DBN1 (Drebrin 1) in Sus scrofa [A0A287A0I8]

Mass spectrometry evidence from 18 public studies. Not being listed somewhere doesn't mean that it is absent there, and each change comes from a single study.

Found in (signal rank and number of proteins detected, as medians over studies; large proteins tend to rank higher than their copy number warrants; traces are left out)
  anterior pituitary cells	no. 270 of 6400 (1 study)
  glomerulus	no. 230 of 1400 (1 study)
  endometrium	no. 480 of 5100 (1 study)
  cerebral cortex	no. 540 of 4600 (1 study)
  caudate nucleus	no. 590 of 5100 (1 study)
  breast	no. 390 of 2200 (1 study)
  oocytes	no. 650 of 1700 (1 study)
  IPEC-J2 cells (Sus scrofa with Salmonella enterica)	no. 800 of 2100 (1 study)
  airway leukocytes	no. 940 of 2400 (1 study)
  IPEC-J2 cells	no. 890 of 2000 (1 study)
  lung upper lobe	no. 1200 of 2900 (1 study)
  lung lower lobe	no. 1300 of 3200 (1 study)
  longissimus dorsi muscle	no. 1800 of 5100 (1 study)
  lung	no. 1700 of 4200 (2 studies, 1100 to 2300)
  lung	no. 2300 of 4600 (1 study)
  pancreatic ductal organoids	no. 3100 of 8300 (1 study)
  pituitary gland	no. 3200 of 6400 (1 study)
  liver	no. 3000 of 5600 (1 study)
  pancreas	no. 3600 of 6500 (2 studies, 3300 to 3900)

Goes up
  Duchenne muscular dystrophy model (DMD exon 52 deletion) vs wild type — skeletal muscle (tibialis cranialis) of 3.5-month-old pigs — 1.8x (n=3)

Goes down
  6 months vs 0 months old, large-body Lijiang pigs — longissimus dorsi muscle of large-body Lijiang pigs — 1.6x (n=3)
  6 months vs 0 months old, small-body Lijiang pigs — longissimus dorsi muscle of small-body Lijiang pigs — 1.7x (n=3)